# Claudin (CLDN18) in Sus scrofa [A0A4X1TI32]

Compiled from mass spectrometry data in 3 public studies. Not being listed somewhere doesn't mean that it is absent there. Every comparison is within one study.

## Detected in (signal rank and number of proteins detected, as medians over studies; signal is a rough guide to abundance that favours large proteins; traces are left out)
- lung  rank 2800 of 4600 (1 study)
- lung  rank 3200 of 6100 (1 study)

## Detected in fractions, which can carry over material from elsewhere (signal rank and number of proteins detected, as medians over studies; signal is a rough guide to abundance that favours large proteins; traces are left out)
- gastric parietal cells, stimulation-associated vesicles  rank 14 of 2400 (1 study)
- gastric parietal cells, tubulovesicles  rank 18 of 2400 (1 study)